**Phospholipid species in human neuroblastoma CHLA-15 cells**

CHLA-15 is a human neuroblastoma cell line. The study looked at whether weaker coupling between the endoplasmic reticulum and mitochondria, two organelles that share the work of making membrane phospholipids, helps neuroblastoma cells resist many drugs. Cells were cultured in IMDM with 10% fetal bovine serum, and lipids were extracted by Bligh-Dyer and profiled by reversed-phase LC-QTOF mass spectrometry in negative ion mode.

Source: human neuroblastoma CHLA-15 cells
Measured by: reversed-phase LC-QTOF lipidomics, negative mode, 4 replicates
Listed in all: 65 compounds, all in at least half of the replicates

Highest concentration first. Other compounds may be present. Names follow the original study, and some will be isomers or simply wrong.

PC 34:1
PC 32:1
PC 36:1
PC 34:2
PC 36:2
PC 32:0
PE 38:4
PC 30:1
PC 34:0
PE 36:2
PE 38:3
PC 36:4
PC 36:3
PE 40:6
PE 34:1
PC 38:6
PE 32:0
PE 40:4
PC 38:4
PC 38:3
PC 38:5
PC 40:7
PC 38:1
PE 40:5
PC 38:2
PE 38:2
PE 40:7
PE 36:4
PE 38:6
PI 38:4
PC 40:4
PE 34:2
LPC 16:0
PE 36:1
PE 36:3
PI 38:3
PE 34:0
LPE 18:0
PE 32:1
PI 38:5
LPE O-18:1
LPC 18:1
PE 38:5
PC 42:4
PI 36:4
PI 38:2
PI 36:2
LPE 18:1
PE 38:1
PI 34:1
LPE O-18:2
LPE 20:0
PI 36:3
PI 36:1
LPE 16:0
PI 40:5
PI 40:4
LPE O-20:1
LPE 20:1
PI 34:2
PI 38:6
PI 40:7
LPI 18:0
PI 36:5
PI 34:3

PC 34:1 and PC 32:1 lead, and the short PC 30:1 ranks within the top ten.